**EPPK1 – Uncharacterized protein in Canis lupus**

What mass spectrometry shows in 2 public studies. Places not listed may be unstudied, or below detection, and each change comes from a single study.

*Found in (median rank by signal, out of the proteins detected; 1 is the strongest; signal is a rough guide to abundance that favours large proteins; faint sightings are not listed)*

  MDCK cells (Canis lupus familiaris with Influenza A virus) | rank 420 of 1300 (1 study)
  SI-6 cells (Canis lupus familiaris with Influenza A virus) | rank 440 of 1300 (1 study)

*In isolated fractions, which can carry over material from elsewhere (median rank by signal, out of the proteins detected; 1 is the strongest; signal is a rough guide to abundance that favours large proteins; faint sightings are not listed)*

  distal colon, mucus | rank 200 of 3600 (1 study)
  cecum, mucus | rank 180 of 2700 (1 study)
  proximal colon, mucus | rank 230 of 3200 (1 study)
  ileum, mucus | rank 300 of 3100 (1 study)
  jejunum, mucus | rank 320 of 3500 (1 study)
  duodenum, mucus | rank 400 of 3300 (1 study)